Equus caballus SRRT – Arsenite-resistance protein 2

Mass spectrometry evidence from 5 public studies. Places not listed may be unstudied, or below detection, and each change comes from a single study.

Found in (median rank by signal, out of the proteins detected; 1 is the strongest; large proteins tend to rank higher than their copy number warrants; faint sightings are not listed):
• myofibroblasts [rank 610 of 3200 (1 study)]
• endometrium [rank 600 of 2000 (1 study)]
• articular cartilage [rank 1200 of 3000 (1 study)]
• superficial digital flexor tendon [rank 1800 of 4600 (1 study)]
• right atrium [rank 2300 of 4800 (1 study)]
• common digital extensor tendon [rank 2200 of 3800 (1 study)]
• right ventricle [rank 2500 of 4600 (1 study)]
• left ventricle [rank 2500 of 4500 (1 study)]
• left atrium [rank 2500 of 4500 (1 study)]
• deep digital flexor tendon [rank 2400 of 3900 (1 study)]